**Zinc finger protein 41 (Zfp41), Mus musculus [Q02526]**

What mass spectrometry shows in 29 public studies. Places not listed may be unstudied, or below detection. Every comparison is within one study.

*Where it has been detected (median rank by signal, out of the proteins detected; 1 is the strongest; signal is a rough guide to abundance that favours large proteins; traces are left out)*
* spinal cord stem cell cultures | no. 2200 of 4900 (1 study)
* embryonic cerebral cortex | no. 2900 of 6200 (2 studies, 1300 to 4600)
* retina | no. 2900 of 5400 (4 studies, 1000 to 5000)
* lung tumor | no. 2700 of 4400 (1 study)
* embryo head | no. 3600 of 7400 (1 study)
* CD4+ T cells | no. 3600 of 7100 (3 studies, 2700 to 3600)
* somites | no. 3800 of 7800 (1 study)
* posterior presomitic mesoderm | no. 4000 of 7800 (1 study)
* glomerulus | no. 4000 of 7400 (2 studies, 3800 to 4200)
* microglia | no. 4200 of 7000 (1 study)
* anterior presomitic mesoderm | no. 4500 of 7800 (1 study)
* cerebellum | no. 4700 of 6900 (1 study)
* ovary | no. 5000 of 7900 (1 study)
* pluripotent stem cells | no. 4900 of 7000 (1 study)
* kidney glomerulus | no. 5600 of 8800 (1 study)

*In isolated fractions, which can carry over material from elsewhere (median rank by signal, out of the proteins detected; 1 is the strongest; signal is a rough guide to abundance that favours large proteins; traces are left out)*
* embryonic stem cells, chromatin | no. 2400 of 7900 (1 study)

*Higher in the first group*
* rapamycin vs no rapamycin, both with anti-IgM + anti-CD40 + IL-4 [primary B cells from mouse lymph nodes, activated in culture]: 8.7-fold (n=3)
* MYCi361 vs untreated, both activated [primary B cells from mouse lymph nodes]: 3.6-fold (n=3)
* CYLD-deficient vs wild-type, day 4 of reprogramming [mouse embryonic fibroblasts and early iPSC colonies during reprogramming with Yamanaka factors]: 1.6-fold (n=3)
* 96 h vs 0 h [mouse embryonic stem cell-derived gastruloids]: quantified only in 96 h (n=3)
* 120 h vs 0 h [mouse embryonic stem cell-derived gastruloids]: quantified only in 120 h (n=3)

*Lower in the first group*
* LPS + IL-4 stimulation vs naive [primary B cells from mouse lymph nodes, activated in culture]: 5.8-fold (n=3)
* activated vs naive [primary B cells from mouse lymph nodes]: 56-fold (n=3)
* LPS and IL-4 (24 h) vs naive [CD19+ B cells sorted from lymph nodes of adult C57BL/6 mice]: 3.3-fold (n=3)
* anti-IgM (40 h) vs naive [B cells purified from lymph nodes of adult C57BL/6 mice]: 5.9-fold (n=3)
* anti-IgM + anti-CD40 (40 h) vs naive [B cells purified from lymph nodes of adult C57BL/6 mice]: 27-fold (n=3)
* anti-IgM + anti-CD40 + IL-4 (40 h) vs naive [B cells purified from lymph nodes of adult C57BL/6 mice]: 2.9-fold (n=3)
* anti-IgM + IL-4 (40 h) vs naive [B cells purified from lymph nodes of adult C57BL/6 mice]: 2-fold (n=3)
* CD3/CD28 activation for 48 h vs non-stimulated, empty vector [primary CD4+ T cells from mice transduced with an empty vector]: 2.1-fold (n=4)
* LPS (24 h) vs untreated, in wild type cells [immortalized adult-derived mouse microglial (IMG) cells]: 2-fold (n=3)
* osmotic stress (sucrose 450 mosm/L, 24 h) vs control medium, both Bpgm knockdown [mouse embryonic fibroblast (MEF) cells]: 3.4-fold (n=5)

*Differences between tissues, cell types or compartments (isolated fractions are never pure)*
* cTECs vs mTECs [Mus musculus]: 1.7-fold lower (n=3)
* nucleus vs whole cell input [mouse neural stem cells]: 1.6-fold higher (n=4)
* pDC vs cDC1 [Mus musculus]: 3.3-fold higher (n=4)